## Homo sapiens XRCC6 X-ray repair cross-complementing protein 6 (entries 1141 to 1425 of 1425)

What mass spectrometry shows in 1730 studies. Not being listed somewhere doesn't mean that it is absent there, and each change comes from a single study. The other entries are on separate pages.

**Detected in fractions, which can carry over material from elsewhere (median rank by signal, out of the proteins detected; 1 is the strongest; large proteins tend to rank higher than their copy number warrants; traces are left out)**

- IMR-90 cells, lysosomes	#250 of 1300 (1 study)
- retina, lysis buffer extract	#460 of 4400 (1 study)
- HUVEC, culture medium	#390 of 3100 (1 study)
- tumoroids, culture medium	#200 of 760 (1 study)
- AGS cells, extracellular vesicles (Homo sapiens with Helicobacter pylori)	#280 of 1600 (1 study)
- MIA PaCa-2 cells, culture medium	#360 of 2600 (2 studies, 340 to 390)
- induced pluripotent stem cells, culture medium	#290 of 1600 (1 study)
- spinal microtissues, culture medium	#210 of 830 (1 study)
- THP-1 cells, culture medium	#320 of 2000 (1 study)
- HEK293 cells, polysome fractions 9-10	#390 of 2900 (1 study)
- bronchial epithelial cells, mucus	#460 of 4000 (1 study)
- cerebral cortex, microvessels	#570 of 6100 (1 study)
- HepG2 cells, culture medium	#250 of 1100 (1 study)
- trophectoderm stem cells, cell surface	#240 of 1000 (1 study)
- K562 cells, SMA-resistant membranes	#200 of 710 (1 study)
- LS1034 cells, culture medium	#560 of 5700 (1 study)
- cerebral cortex, insoluble fraction	#260 of 1200 (1 study)
- SEM cells, cell surface	#370 of 2400 (1 study)
- dental pulp stem cells, culture medium	#360 of 2300 (1 study)
- endothelial cells, extracellular vesicles	#250 of 1100 (1 study)
- cardiac progenitor cells, extracellular vesicles	#230 of 880 (1 study)
- OMM2.5 cells, extracellular vesicles	#310 of 1600 (1 study)
- PLB-985 cells, extracellular vesicles	#300 of 1500 (1 study)
- Caco-2 cells, extracellular vesicles	#320 of 1700 (1 study)
- lung, soluble fraction	#370 of 2300 (1 study)
- regulatory T cells, extracellular vesicles	#230 of 840 (1 study)
- HEK293 cells, polysome fractions 11-20	#370 of 2300 (1 study)
- NLF cells, plasma membrane	#520 of 4300 (1 study)
- natural killer cells, extracellular vesicles	#210 of 700 (1 study)
- nasal epithelial cells, mucus	#500 of 4000 (1 study)
- 3D bone model, culture medium	#390 of 2300 (1 study)
- SH-SY5Y cells, plasma membrane	#550 of 4600 (1 study)
- BEL-1 cells, cell surface	#390 of 2300 (1 study)
- BxPC-3 cells, extracellular vesicles (Homo sapiens with Rattus norvegicus)	#260 of 960 (1 study)
- EBV B lymphoblastoid cells, cell surface	#430 of 2700 (1 study)
- cancer-associated myofibroblasts, culture medium	#270 of 1000 (1 study)
- iPSC-derived astrocytes, extracellular vesicles (Homo sapiens with JC polyomavirus)	#500 of 3600 (1 study)
- U2OS cells, microtubule-enriched residue	#450 of 2800 (1 study)
- BxPC-3 cells, culture medium	#430 of 2600 (1 study)
- HaCaT cells, culture medium	#310 of 1300 (1 study)
- MCF7 cells, cytosol	#240 of 810 (1 study)
- angular gyrus, Sarkosyl-soluble fraction	#540 of 4000 (1 study)
- trophectoderm stem cells, nanovesicles	#390 of 2100 (1 study)
- KOPN-8 cells, cell surface	#400 of 2100 (1 study)
- breast fibroblasts, extracellular vesicles	#290 of 1100 (1 study)
- MDA-MB-231 cells, membranes	#560 of 4300 (1 study)
- endometrial tumor, extracellular vesicles	#260 of 900 (1 study)
- H2228 cells, culture medium	#320 of 1300 (1 study)
- PLB-985 cells, extracellular vesicles (Homo sapiens with Aspergillus fumigatus)	#340 of 1500 (1 study)
- SW1573 cells, culture medium	#270 of 970 (1 study)
- cerebral organoids, extracellular vesicles	#310 of 1300 (1 study)
- plasma cells, cell surface	#520 of 3500 (1 study)
- placenta, extracellular matrix	#290 of 1100 (1 study)
- ARH-77 cells, cell surface	#460 of 2500 (1 study)
- stem cells from human exfoliated deciduous teeth, culture medium	#430 of 2100 (1 study)
- A549 cells, late endosomes (Homo sapiens with Influenza A virus)	#800 of 7200 (1 study)
- fibroblasts, culture medium	#390 of 1700 (1 study)
- JEG-3 cells, extracellular vesicles (Homo sapiens with Zika virus)	#380 of 1600 (1 study)
- stomach, ultrafiltrate below 10 kDa	#390 of 1700 (1 study)
- A431 cells, culture medium	#320 of 1100 (1 study)
- Man-13 embryonic stem cells, culture medium	#460 of 2300 (1 study)
- myoblasts, membranes	#520 of 3000 (1 study)
- IMR-5 cells, plasma membrane	#650 of 4500 (1 study)
- TOM-1 cells, cell surface	#470 of 2300 (1 study)
- aorta, anion exchange late peak	#400 of 1700 (1 study)
- liver, low-speed pellet	#600 of 3600 (1 study)
- JEG-3 cells, extracellular vesicles	#400 of 1600 (1 study)
- RPMI 8226 cells, cell surface	#540 of 2900 (2 studies, 450 to 620)
- ascites, extracellular vesicles	#390 of 1500 (1 study)
- breast adipose tissue, extracellular vesicles	#490 of 2300 (1 study)
- HEK293 cells, mitochondria	#580 of 3100 (6 studies, 240 to 1000)
- HUVEC, extracellular matrix deposit	#450 of 1700 (1 study)
- skin, amyloid fibril extract	#470 of 1900 (1 study)
- HAP1 cells, mitochondria	#570 of 2700 (1 study)
- spinal cord, synaptoneurosomes	#810 of 5500 (1 study)
- liver, microsomes	#680 of 3800 (1 study)
- apoptotic bodies, extracellular vesicles	#530 of 2200 (1 study)
- bronchoalveolar lavage fluid, depleted of abundant proteins	#470 of 1700 (1 study)
- T128 cells, cell surface	#600 of 2800 (1 study)
- cerebral cortex, synaptoneurosomes	#880 of 5400 (1 study)
- MIA PaCa-2 cells, soluble fraction	#540 of 2000 (1 study)
- 16HBE14o- cells, microvesicles (Homo sapiens with Mycobacteroides abscessus)	#820 of 4500 (1 study)
- myeloma plasma cells, cell surface	#560 of 2000 (1 study)
- aorta, whole extract	#560 of 2000 (1 study)
- colorectal cancer organoids, culture medium	#760 of 3700 (1 study)
- N/TERT keratinocytes, cell surface	#670 of 2800 (1 study)
- aorta, heparin cation exchange peak	#550 of 1900 (1 study)
- HEK293T cells, mitochondria	#680 of 2900 (1 study)
- blood plasma, depleted of abundant proteins	#640 of 2200 (1 study)
- Kelly cells, plasma membrane	#800 of 3400 (1 study)
- Caco-2 cells, membranes	#710 of 2600 (1 study)
- white matter, extracellular vesicles	#820 of 3500 (1 study)
- iPSC-derived astrocytes, extracellular vesicles	#860 of 3600 (1 study)
- vascular smooth muscle cells, extracellular vesicles	#910 of 3900 (1 study)
- MRC-5 cells, membranes	#790 of 2800 (1 study)
- fibroblasts, mitochondria-enriched membranes	#840 of 3100 (1 study)
- K562 cells, mitochondria	#870 of 3100 (1 study)
- retinal pigment epithelium, mitochondria-enriched fraction	#1100 of 4100 (1 study)

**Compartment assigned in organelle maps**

- nucleus	U2OS cells, NCI-H1568 cells, NCI-H1975 cells, NCI-H2009 cells, NCI-H727 cells, MRC-5 cells, fibroblasts, HEK293 cells, THP-1 cells, iNeurons, HCT116 cells, CFBE41o- cells

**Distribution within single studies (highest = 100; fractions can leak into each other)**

- hCMEC/D3 cells crude membranes 100, hCMEC/D3 cells plasma membrane 68, HBMEC/ciB cells crude membranes 60, HBMEC/ciB cells plasma membrane 42
- embryoid bodies 100, induced pluripotent stem cells 87, foreskin fibroblasts 52
- BV-173 cells cell surface 100, REH cells cell surface 96, SUP-B15 cells cell surface 81, RS4;11 cells cell surface 76, down to TOM-1 cells cell surface 45
- epidermis 100, stratum corneum 49, subcutis 37, dermis 37
- THP-1 cells 100, SIG-M5 cells 85, KG-1a cells 83, SET-2 cells 82, down to Kasumi-1 cells 49
- COR-L24 cells 100, SU.86.86 cells 81, KYSE-270 cells 60, TT cells 50
- embryonic stem cells 100, 2102Ep cells 73, foreskin fibroblasts 46
- fractions of trophectoderm stem cells: whole 100, nanovesicles 33, extracellular vesicles 1
- Jurkat cells 100, HEK293T cells 63, CAL-33 cells 61, SK-N-AS cells 46
- stromal vascular fraction 100, white adipose tissue 43, adipocytes 33
- HPAC cells 100, SW1990 cells 91, Panc 10.05 cells 76, MIA PaCa-2 cells 56, down to PANC-1 cells 49
- PANC-1 cells 100, PANC-1 and stellate cell co-culture 82, pancreatic stellate cells 15
- PANC-1 cells 100, PANC-1 and stellate cell co-culture 99, pancreatic stellate cells 37
- gastric tumor tissue immune cells 100, gastric tumor tissue 74, gastric tumor stroma 50
- fractions of neural stem cells: nucleus 100, whole 32, cytosol 29
- fractions of HEK293T cells: whole 100, microsomes 75, SEC61b-positive ER membrane vesicles 51
- fractions of MDA-MB-231 cells: small extracellular vesicles 100, large extracellular vesicles 47, blebbisomes 45, motile vesicles 18

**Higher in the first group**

- PeS-9 (4 µM, 48 h) vs DMSO vehicle [human 22Rv1 prostate cancer cells]: 1.7-fold (n=3)
- 7 days storage vs immediate processing, citrate tube [large extracellular vesicles isolated from blood plasma of healthy adults]: quantified only in Citrate 7 d (n=3)
- bone marrow (immature) reticulocytes vs circulating reticulocytes [human bone marrow reticulocytes vs human circulating reticulocytes isolated from peripheral blood]: 4.5-fold (n=4)
- development group (neonates and infants) vs children and adults [brain microvessels isolated from post-mortem human cortex]: 1.5-fold (n=10)
- leader vs follower subpopulation [conditioned medium of human H1299 leader subpopulation cells vs conditioned medium of human H1299 follower subpopulation cells]: 1.6-fold (n=4)
- V8 protease (24 h) vs vehicle control [culture medium of human HaCaT keratinocytes]: 1.9-fold (n=5)
- heat shock vs control [crude chromatin fraction of human HEK293 cells]: 2.4-fold (n=3)
- heat shock followed by recovery vs control [crude chromatin fraction of human HEK293 cells]: 2.2-fold (n=3)
- TSPAN3 overexpression vs CD63 overexpression [extracellular vesicles from human HEK-293T cells]: 1.7-fold (n=3)
- iPSC 201B7 vs parental dermal fibroblasts [human induced pluripotent stem cells 201B7 vs human dermal fibroblasts HDF1388 in culture]: 2-fold (n=3)
- JC polyomavirus infection (day 14) vs mock infection [small extracellular vesicles from the supernatant of human iPSC-derived astrocytes]: 3.1-fold (n=4)
- JC polyomavirus infection (day 21) vs mock infection [small extracellular vesicles from the supernatant of human iPSC-derived astrocytes]: 3.9-fold (n=4)
- JC polyomavirus infection (day 28) vs mock infection [small extracellular vesicles from the supernatant of human iPSC-derived astrocytes]: 12-fold (n=4)
- hepatocellular carcinoma tumor vs adjacent non-tumor tissue [liver tissue from patients with hepatocellular carcinoma]: 1.6-fold (n=124)
- lymphocyte-rich hepatocellular carcinoma vs adjacent normal tissue [formalin-fixed paraffin-embedded liver tissue from patients with hepatocellular carcinoma]: 1.8-fold (n=13)
- severe alcohol-related hepatitis vs healthy liver [RIPA-soluble protein fraction of human liver tissue]: 1.8-fold (n=11)
- alcohol-related cirrhosis vs healthy liver [RIPA-soluble protein fraction of human liver tissue]: 1.6-fold (n=11)
- LNCaP prostate cancer cells vs benign RWPE-1 cells, both in MEM [human LNCaP prostate cancer cells vs human RWPE-1 benign prostate epithelial cells]: 1.5-fold (n=3)
- lung adenocarcinoma vs matched adjacent normal lung [surgically resected lung tissue from lung adenocarcinoma patients]: 1.9-fold (n=22)
- 3D neurosphere culture vs 2D monolayer culture [iPSC-derived neural stem cells from human donors]: 1.3-fold (n=5)
- pancreatoblastoma vs normal [formalin-fixed paraffin-embedded pancreas tissue from people]: 1.5-fold (n=9)
- psoriatic lesional skin vs healthy skin [skin biopsies of human volunteers and psoriasis patients]: 1.5-fold (n=5)
- synovial sarcoma vs undifferentiated pleomorphic sarcoma [formalin-fixed paraffin-embedded soft tissue sarcoma tumours from patients]: 1.9-fold (n=8)
- reconditioning with whole blood vs decellularized [tissue-engineered human veins]: 1.7-fold (n=15)

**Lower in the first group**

- 6 Gy irradiation (48 h) vs untreated, in PBRM1 knockout cells [human 1BR3-hTERT immortalized fibroblasts]: 1.3-fold (n=2)
- dBET6-resistant vs parental [human A1847 ovarian cancer cells]: 2-fold (n=4)
- thalidomide-degrader-resistant vs parental [human A1847 ovarian cancer cells]: 1.7-fold (n=4)
- EBV infection (4 days) vs uninfected [primary B cells isolated from human peripheral blood and cultured]: 1.4-fold (n=3)
- EBV infection (7 days) vs uninfected [primary B cells isolated from human peripheral blood and cultured]: 1.5-fold (n=3)
- EBV infection (14 days) vs uninfected [primary B cells isolated from human peripheral blood and cultured]: 1.5-fold (n=3)
- EBV infection (28 days) vs uninfected [primary B cells isolated from human peripheral blood and cultured]: 1.5-fold (n=3)
- COVID-19 patients vs healthy controls [high-abundance-protein-depleted serum from adult humans]: 1.6-fold (n=7)
- adipogenic differentiation (14 days) vs undifferentiated [human bone marrow-derived mesenchymal stromal cells expanded in culture]: 1.9-fold (n=5)
- c9+FTLD-TDP vs healthy control [brain tissue from human donors]: 1.8-fold (n=10)
- 96 h after BCR stimulation vs before stimulation [primary chronic lymphocytic leukemia B cells from peripheral blood of patients, cultured ex vivo]: 1.6-fold (n=6)
- neurons vs neural progenitor cells [cortical neurons differentiated from human induced pluripotent stem cells vs neural progenitor cells differentiated from human induced pluripotent stem cells]: 1.7-fold (n=6)
- cortical organoids (IDMA medium) vs undifferentiated iPSCs [10-week cortical organoids differentiated from human induced pluripotent stem cells vs human induced pluripotent stem cells (UCLiOO017-A-1 line)]: 1.7-fold (n=3)
- cortical organoids (BrainPhys medium) vs undifferentiated iPSCs [10-week cortical organoids differentiated from human induced pluripotent stem cells vs human induced pluripotent stem cells (UCLiOO017-A-1 line)]: 2.6-fold (n=3)
- STM METTL3 inhibitor vs DMSO [cultured human cells]: 1.5-fold (n=4)
- 60 days of differentiation vs undifferentiated stem cells [human neocortex-derived neuroepithelial stem cell cultures]: 1.5-fold (n=3)
- 90 days of differentiation vs undifferentiated stem cells [human neocortex-derived neuroepithelial stem cell cultures]: 2-fold (n=3)
- 120 days of differentiation vs undifferentiated stem cells [human neocortex-derived neuroepithelial stem cell cultures]: 1.6-fold (n=2)
- Alzheimer's disease (Braak 4-6) vs non-demented controls (Braak 0-3) [frontal cortex tissue homogenates from human donors]: 1.9-fold (n=30)
- cerebral amyloid angiopathy vs non-demented controls (Braak 0-3) [frontal cortex tissue homogenates from human donors]: 2.6-fold (n=5)
- HSV-1 infection 36 h vs 0 h [human gingival fibroblasts cultured in vitro]: 2-fold (n=3)
- HSV-1 infection 48 h vs 0 h [human gingival fibroblasts cultured in vitro]: 1.8-fold (n=3)
- HSV-1 infection 72 h vs 0 h [human gingival fibroblasts cultured in vitro]: 1.7-fold (n=3)
- Httex1 72Q-GFP vs GFP alone [urea-soluble insoluble fraction of human HEK293 cells transfected with huntingtin exon 1 constructs]: 1.8-fold (n=3)
- day 12 of hepatogenic differentiation vs day 0 undifferentiated [human induced pluripotent stem cells undergoing hepatogenic differentiation]: 2-fold (n=4)
- day 12 of HC3X differentiation vs day 0 undifferentiated [human induced pluripotent stem cells undergoing hepatogenic differentiation]: 2.3-fold (n=4)
- day 20 of HC3X differentiation vs day 0 undifferentiated [human induced pluripotent stem cells undergoing hepatogenic differentiation]: 2.3-fold (n=4)
- 50 µM mitragynine (24 h) vs DMSO vehicle [human HT-29 colorectal adenocarcinoma cells]: 1.5-fold (n=5)
- ionizing radiation-induced senescence vs proliferating cells [human hTERT RPE-1 retinal pigment epithelial cells]: 3.2-fold (n=4)
- Ngn2-induced neurons (18 days) vs hiPSCs [human hiPSC-derived Ngn2-induced neurons vs human hiPSCs]: 3-fold (n=2)
- 9 days of differentiation vs undifferentiated iPSCs [human iPSC-derived NGN2-induced glial-free excitatory neurons (igNeurons) differentiated from iPSCs]: 2-fold (n=3)
- day 40 neurons vs undifferentiated iPSCs [human iPSC-derived NGN2-induced glial-free excitatory neurons (igNeurons) differentiated from iPSCs]: 4-fold (n=3)
- iPSC-derived endothelial cells (day 21) vs undifferentiated iPSCs [human iPSC-derived endothelial cells vs human induced pluripotent stem cells]: 1.8-fold (n=3)
- day 17 of differentiation vs day 0 [human induced pluripotent stem cells differentiated into keratinocytes in culture]: 1.5-fold (n=5)
- day 10 of neuronal differentiation vs undifferentiated iPSCs [human KOLF2.1J iPSCs differentiated into neurons in culture]: 1.6-fold (n=5)
- day 14 of neuronal differentiation vs undifferentiated iPSCs [human KOLF2.1J iPSCs differentiated into neurons in culture]: 1.8-fold (n=5)
- day 21 of neuronal differentiation vs undifferentiated iPSCs [human KOLF2.1J iPSCs differentiated into neurons in culture]: 2-fold (n=5)
- day 28 of neuronal differentiation vs undifferentiated iPSCs [human KOLF2.1J iPSCs differentiated into neurons in culture]: 2-fold (n=5)
- day 9 of differentiation vs day 0 iPSCs [human Ff-I01 iPSCs differentiated into hepatocyte-like cells in 2D culture]: 1.4-fold (n=3)
- day 13 of differentiation vs day 0 iPSCs [human Ff-I01 iPSCs differentiated into hepatocyte-like cells in 2D culture]: 1.8-fold (n=3)
- day 17 of differentiation vs day 0 iPSCs [human Ff-I01 iPSCs differentiated into hepatocyte-like cells in 2D culture]: 2.3-fold (n=2)
- day 21 of differentiation vs day 0 iPSCs [human Ff-I01 iPSCs differentiated into hepatocyte-like cells in 2D culture]: 1.9-fold (n=3)
- chronic BRAF-inhibitor resistant vs parental, both DMSO-treated [human K029A melanoma cells]: 1.4-fold (n=3)
- heat shock (0 h recovery) vs mock shock [NP-40-soluble proteins of human K562 cells]: 1.5-fold (n=3)
- heat shock (1 h recovery) vs mock shock [NP-40-soluble proteins of human K562 cells]: 1.4-fold (n=3)
- heat shock (2 h recovery) vs mock shock [NP-40-soluble proteins of human K562 cells]: 1.5-fold (n=3)
- heat shock (3 h recovery) vs mock shock [NP-40-soluble proteins of human K562 cells]: 1.6-fold (n=3)
- MYLIP knockdown vs non-targeting control [lysosomes isolated by Lyso-IP from human K562 CRISPRi cells (total lysosomal extract)]: 1.3-fold (n=3)
- ATP6V1E1 knockdown vs non-targeting control [lysosomes isolated by Lyso-IP from human K562 CRISPRi cells (total lysosomal extract)]: 1.7-fold (n=3)
- differentiation day 4 (96 h) vs proliferating myoblasts (day -1) [immortalized human KM155C25 skeletal muscle satellite cells]: 1.4-fold (n=3)
- M1 macrophages vs monocytes [monocyte-derived myeloid cells from healthy human blood donors vs monocytes from healthy human blood donors]: 2.8-fold (n=3)
- M2 macrophages vs monocytes [monocyte-derived myeloid cells from healthy human blood donors vs monocytes from healthy human blood donors]: 2.9-fold (n=3)
- palbociclib (7 days) vs DMSO, in serum-containing medium [human MDA-MB-231 breast cancer cells]: 2-fold (n=2)
- palbociclib (7 days) vs DMSO, serum-free medium for the last 24 h [human MDA-MB-231 breast cancer cells]: 1.7-fold (n=3)
- MDA-MB-231 triple-negative breast cancer cells vs non-tumorigenic MCF-10A cells [human MDA-MB-231 breast cancer cells vs human MCF-10A breast epithelial cells]: 1.6-fold (n=9)
- formalin-fixed paraffin-embedded vs fresh frozen preservation [WHO grade I meningioma tumour tissue from patients]: 2.9-fold (n=8)
- day 18 vs day 0 of neuronal induction, 2D culture [human ReNcell neural stem cells differentiated into neurons]: 1.4-fold (n=2)
- day 18 vs day 0 of neuronal induction, 3D culture [human ReNcell neural stem cells differentiated into neurons]: 1.6-fold (n=2)
- palbociclib 6 days vs 2 days [human RPE1 cells arrested in G1 with palbociclib]: 1.4-fold (n=3)
- 2 days after wounding vs 1 day after wounding [full-thickness skin biopsies from leg wounds of healthy older adults]: 1.3-fold (n=14)
- 500 nM decitabine vs untreated [human SKOV3-IP1 ovarian cancer cells]: 1.5-fold (n=3)
- oxaliplatin vs untreated, both with scramble siRNA [human SW620 colorectal cancer cells]: 1.6-fold (n=3)
- Sertoli cell only syndrome vs obstructive azoospermia with normal spermatogenesis [formalin-fixed paraffin-embedded testis biopsies from men with azoospermia]: 1.5-fold (n=9)
- TNF plus cycloheximide (4 h) vs before treatment [culture supernatant of human THP-1 cells]: 1.6-fold (n=4)
- doxycycline withdrawal for 6 days vs doxycycline maintained for 6 days [human TREx-293 cells with conditional Ku70 knockout (endogenous Ku70 knocked out, Ku70-HA expressed under doxycycline control)]: 5.3-fold (n=3)
- doxycycline withdrawal for 7 days vs doxycycline maintained for 7 days [human TREx-293 cells with conditional Ku70 knockout (endogenous Ku70 knocked out, Ku70-HA expressed under doxycycline control)]: 7.3-fold (n=3)
- squamous cell carcinoma vs basal cell carcinoma [tumour interstitial fluid from human skin tumour biopsies]: 2.2-fold (n=7)
- aging vs control [human WI-38 fibroblast cells]: 2.2-fold

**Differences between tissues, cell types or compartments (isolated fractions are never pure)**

- embryonal carcinoma cells vs foreskin fibroblasts [Homo sapiens]: 1.7-fold higher (n=3)
- late vs early endosomes, infected without amphotericin B [Homo sapiens A549 cells]: 1.8-fold lower (n=3)
- adipocyte-fraction EVs vs stromal vascular fraction EVs [Homo sapiens extracellular vesicles]: 1.8-fold lower (n=11)
- primary adipocytes vs stromal vascular fraction [Homo sapiens]: 2.9-fold lower (n=7)
- EV-rich SEC fraction vs bulk protein SEC fraction [Homo sapiens ascites]: 5.1-fold higher (n=12)
- CAF secretome vs colorectal cancer cell secretome [Homo sapiens culture medium]: 1.4-fold lower (n=9)
- P1 subpopulation vs unfractionated bulk sEVs [Homo sapiens cardiac progenitor cells extracellular vesicles]: 2.9-fold lower (n=4)
- P1 vs P2 subpopulation [small extracellular vesicles from human cardiac progenitor cell cultures, SEC-separated]: 3.3-fold lower (n=4)
- nucleus vs cytoplasm in mock-infected cells [Homo sapiens cultured cells]: 3-fold higher (n=4)
- exomeres vs extracellular vesicle pellet, 3D culture [conditioned medium of human DiFi colorectal cancer cells]: 2.1-fold higher (n=3)
- embryonic stem cells vs foreskin fibroblasts [Homo sapiens]: 2.2-fold higher (n=3)
- fibroblastic foci vs IPF alveoli [laser-capture microdissected formalin-fixed lung tissue from humans]: 1.8-fold higher (n=12)
- fibroblasts vs iPSCs [Homo sapiens]: 1.5-fold lower (n=3)
- foreskin fibroblasts vs H9 embryonic stem cells [Homo sapiens]: 1.5-fold lower (n=3)
- foreskin fibroblasts vs HS980 embryonic stem cells [Homo sapiens]: 1.4-fold lower (n=3)
- nuclear vs cytoplasmic fraction, mock-infected [Homo sapiens foreskin fibroblasts]: 1.6-fold higher (n=3)
- HBMEC/ciB vs hCMEC/D3 plasma membrane [Homo sapiens plasma membrane]: 1.6-fold lower (n=3)
- plasma membrane vs crude membrane in hCMEC/D3 cells [Homo sapiens hCMEC/D3 cells]: 1.6-fold lower (n=3)
- nuclear fraction vs cytoplasmic fraction [Homo sapiens HEK293F cells]: 1.8-fold higher (n=4)
- HepG2 cells vs PH5CH hepatocytes [Homo sapiens]: 1.6-fold higher (n=3)
- HT-29 cells vs iPSCs [Homo sapiens]: 1.3-fold lower (n=3)
- HUVECs vs iPSCs [Homo sapiens]: 1.9-fold lower (n=3)
- neurites vs somata, wild-type ZNF804A [Homo sapiens iPSC-derived cortical neurons]: 1.9-fold lower (n=5)
- CD44-negative GLAST-negative oligodendrocyte-like cells vs CD44-positive GLAST-positive astrocyte-like cells [sorted cells of the IDH1-mutant astrocytoma-derived line LGG275 after growth factor withdrawal]: 1.7-fold higher (n=3)
- liver sinusoidal endothelial cells vs hepatocytes [Homo sapiens]: 1.9-fold higher (n=3)
- MoVes vs small EVs [extracellular vesicles from human MDA-MB-231 breast cancer cells]: 5.4-fold lower (n=3)
- monocytes vs CD8+ T cells [Homo sapiens]: 2.1-fold lower (n=4)
- nucleus vs whole cell input [human neural stem cells]: 2.9-fold higher (n=4)
- nucleus vs cytosol [human neural stem cells]: 3.4-fold higher (n=4)
- stroma vs tumor epithelium [Homo sapiens]: 2-fold lower (n=15)
- large EVs vs small EVs, both from non-demented controls [Homo sapiens prefrontal cortex]: 6.6-fold lower (n=3, technical repeats)
- RKO cells vs iPSCs [Homo sapiens]: 1.3-fold lower (n=3)
- small extracellular vesicles vs cell lysate [human SW480 colorectal cancer cells]: 170-fold lower (n=3)
- large extracellular vesicles vs cell lysate [human SW480 colorectal cancer cells]: 78-fold lower (n=3)
- small extracellular vesicles vs cell lysate [human SW620 colorectal cancer cells]: 370-fold lower (n=3)
- large extracellular vesicles vs cell lysate [human SW620 colorectal cancer cells]: 110-fold lower (n=3)
- small membrane-bound remnants vs cell lysate [human SW620 colorectal cancer cells]: 2.6-fold lower (n=3)
- extruded nanovesicles vs whole cell lysate [Homo sapiens trophectoderm stem cells]: 3.5-fold lower (n=5)
- extracellular vesicles vs whole cell lysate [Homo sapiens trophectoderm stem cells]: 72-fold lower (n=6)
- whole adipose tissue vs stromal vascular fraction [Homo sapiens]: 2.1-fold lower (n=7)

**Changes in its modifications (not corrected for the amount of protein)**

- K114 ubiquitylation (GlyGly on lysine) (P12956): atrial fibrillation vs sinus rhythm [left atrial appendage tissue of patients undergoing cardiac valve surgery]: 1.5-fold lower (n=3)
- K129 acetylation (P12956): HDAC3 knockout with catalytically inactive HDAC3 vs wild type [human HAP1 cells]: 1.3-fold lower (n=3)
- K392 acetylation (P12956): HDAC3 knockout with catalytically inactive HDAC3 vs wild type [human HAP1 cells]: 1.4-fold lower (n=3)
- K461 ubiquitination (GlyGly-Lys) (P12956): SARS-CoV-2 infection (24 h) vs mock [human A549-ACE2 cells]: 1.9-fold lower (n=4)
- S2 phosphorylation (P12956): vvDD-IL2 vaccinia virus infection vs mock [human PANC-1 pancreatic carcinoma cells]: 1.4-fold higher (n=4)
- S2 phosphorylation (P12956): USP7 inhibitor (2 h) vs untreated [human retinal pigment epithelial cells]: 1.5-fold higher (n=3)
- S236 phosphorylation (P12956): brigatinib (2.5 µM, 24 h) vs untreated [human OVCAR-8 ovarian cancer cells]: 1.6-fold lower (n=3)
- S237 phosphorylation (P12956): additional 10% serum (10 min) vs untreated [human SU-DHL-4 cells]: 27-fold higher (n=4)
- S27 phosphorylation (P12956): vvDD-IL2 vaccinia virus infection vs mock [human PANC-1 pancreatic carcinoma cells]: 1.4-fold lower (n=4)
- S27 phosphorylation (P12956): USP7 inhibitor (2 h) vs untreated [human retinal pigment epithelial cells]: 1.4-fold lower (n=3)
- S27 phosphorylation (P12956): USP7 inhibitor (4 h) vs untreated [human retinal pigment epithelial cells]: 1.5-fold lower (n=2)
- S27 phosphorylation (P12956): okadaic acid vs untreated [human retinal pigment epithelial cells]: 1.6-fold lower (n=3)
- S306 phosphorylation (P12956): LB-100 (4 µM, 12 h) vs untreated [human SW-480 colorectal adenocarcinoma cells]: 2.9-fold higher (n=4)
- S324 phosphorylation (P12956): USP7 inhibitor (2 h) vs untreated [human retinal pigment epithelial cells]: 1.4-fold higher (n=3)
- S324 phosphorylation (P12956): USP7 inhibitor (4 h) vs untreated [human retinal pigment epithelial cells]: 1.5-fold higher (n=2)
- S324 phosphorylation (P12956): okadaic acid vs untreated [human retinal pigment epithelial cells]: 1.4-fold higher (n=3)
- S477 phosphorylation (P12956): 30 min anti-IgM stimulation vs unstimulated, both with DMSO solvent [human BL-2 Burkitt lymphoma cells]: 1.4-fold lower (n=2)
- S477 phosphorylation (P12956): 10% serum (10 min) vs untreated [human HaCaT cells]: 9.5-fold lower (n=4)
- S477 phosphorylation (P12956): 18 nM carfilzomib (24 h) vs DMSO [human MM.1S multiple myeloma cells]: 6.3-fold higher (n=3)
- S477 phosphorylation (P12956): DYRK1B-SFB overexpression (doxycycline, 36 h) vs DYRK1B control line [human RPE1 epithelial cells]: 1.6-fold lower (n=2)
- S477 phosphorylation (P12956): 2 µM rosiglitazone vs solvent control [differentiated human SGBS adipocytes at day 12]: 3-fold lower (n=4)
- S477 phosphorylation (P12956): differentiated adipocytes (solvent) vs preadipocytes [differentiated human SGBS adipocytes at day 12 vs human SGBS preadipocytes]: 2.4-fold lower (n=4)
- S477 phosphorylation (P12956): LB-100 (4 µM, 12 h) vs untreated [human SW-480 colorectal adenocarcinoma cells]: 2.2-fold higher (n=4)
- S520 phosphorylation (P12956): activation for 18 h vs unstimulated [human Jurkat T cells]: 2.7-fold higher (n=3)
- S520 phosphorylation (P12956): MRTX1257 (24 h) vs DMSO [human MIA PaCa-2 pancreatic cancer cells]: 2.3-fold higher (n=4)
- S520 phosphorylation (P12956): USP7 inhibitor (2 h) vs untreated [human retinal pigment epithelial cells]: 2.2-fold higher (n=3)
- S520 phosphorylation (P12956): USP7 inhibitor (4 h) vs untreated [human retinal pigment epithelial cells]: 2.9-fold higher (n=2)
- S520 phosphorylation (P12956): okadaic acid vs untreated [human retinal pigment epithelial cells]: 2.2-fold higher (n=3)
- S520 phosphorylation (P12956): LB-100 (4 µM, 12 h) vs untreated [human SW-480 colorectal adenocarcinoma cells]: 1.7-fold higher (n=4)
- S560 phosphorylation (P12956): ARS-1620 (24 h) vs DMSO [human MIA PaCa-2 pancreatic cancer cells grown in 3D ultra-low adherence culture]: 5.3-fold higher (n=3)
- S560 phosphorylation (P12956): 18 nM carfilzomib (24 h) vs DMSO [human MM.1S multiple myeloma cells]: 16-fold higher (n=3)
- S6 phosphorylation (P12956): 30 min anti-IgM stimulation vs unstimulated, both with DMSO solvent [human BL-2 Burkitt lymphoma cells]: 2.1-fold higher (n=2)
- S6 phosphorylation (P12956): kinase-dead DYRK1A(K188R)-SFB vs wild-type DYRK1A-SFB overexpression [human RPE-1 retinal pigment epithelial cells]: 3.2-fold higher (n=4)
- T455 phosphorylation (P12956): cisplatin for 24 h vs untreated, V5-CT45 cells [human OVCAR5 ovarian cancer cells]: quantified only in CT45 untreated (n=4)
- T455 phosphorylation (P12956): DYRK1A(WT)-SFB overexpression vs parental [human RPE-1 retinal pigment epithelial cells]: 2.1-fold lower (n=4)
- T455 phosphorylation (P12956): kinase-dead DYRK1A(K188R)-SFB vs wild-type DYRK1A-SFB overexpression [human RPE-1 retinal pigment epithelial cells]: 1.8-fold higher (n=4)
- T455 phosphorylation (P12956): LB-100 (4 µM, 12 h) vs untreated [human SW-480 colorectal adenocarcinoma cells]: 1.9-fold higher (n=4)